## Serine--tRNA ligase, chloroplastic/mitochondrial (OVA7), Arabidopsis thaliana

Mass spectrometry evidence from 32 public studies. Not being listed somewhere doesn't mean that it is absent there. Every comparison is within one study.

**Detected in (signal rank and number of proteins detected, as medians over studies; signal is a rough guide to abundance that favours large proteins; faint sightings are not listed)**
- shoot [no. 1500 of 4400 (3 studies, 1200 to 2800)]
- leaf epidermis [no. 1500 of 3700 (1 study)]
- seedling [no. 1900 of 4900 (11 studies, middle half 1600 to 2100)]
- leaf epidermis (Arabidopsis thaliana with Fusarium graminearum) [no. 1800 of 3600 (1 study)]
- leaf [no. 1600 of 3000 (5 studies, 860 to 1900)]
- rosette [no. 1800 of 3100 (4 studies, 1000 to 2600)]
- whole plant [no. 2400 of 4600 (5 studies, 1000 to 2800)]
- cell suspension culture [no. 2600 of 4800 (1 study)]

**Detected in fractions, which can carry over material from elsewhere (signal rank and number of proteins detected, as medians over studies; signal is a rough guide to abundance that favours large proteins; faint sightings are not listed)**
- cell suspension culture, soluble fraction [no. 1300 of 6000 (1 study)]

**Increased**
- whole seedlings of Arabidopsis thaliana Col-0 grown 3 days in the dark | 24 h white light vs 0 h (etiolated) | 2.4x (n=3)
- whole seedlings of Arabidopsis thaliana Col-0 grown 3 days in the dark | 48 h white light vs 0 h (etiolated) | 3.3x (n=3)
- whole seedlings of Arabidopsis thaliana Col-0 grown 3 days in the dark | 72 h white light vs 0 h (etiolated) | 3.7x (n=3)
- whole seedlings of Arabidopsis thaliana Col-0 grown 3 days in the dark | 96 h white light vs 0 h (etiolated) | 3.9x (n=3)

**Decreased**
- 6-day-old Arabidopsis thaliana Col-0 seedlings | lincomycin vs untreated, in Col-0 | 2.5x (n=3)
- 6-day-old Arabidopsis thaliana gun1-102 mutant seedlings | lincomycin vs untreated, in gun1-102 mutant | 2.6x (n=3)
- Arabidopsis thaliana plants | nitrogen starvation vs control with nitrogen, in atg5 knockout | 2.6x (n=4)
- Arabidopsis thaliana plants | nitrogen starvation vs control with nitrogen, in atg7 knockout | 2.3x (n=4)
- Arabidopsis thaliana plants | nitrogen starvation vs control with nitrogen, in atg8 nine-gene mutant | 2.1x (n=4)

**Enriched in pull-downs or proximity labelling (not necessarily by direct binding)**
- streptavidin pull-downs of mitochondria from Arabidopsis thaliana root cell cultures | MTF BirA mitochondrial pull-down vs wild-type control pull-down | 3.2x (n=3)
- mRACE affinity purifications from Arabidopsis thaliana root cultures | mRACE pull-down of MTF-labelled mitochondria vs wild-type negative control, root cultures | 5x (n=3)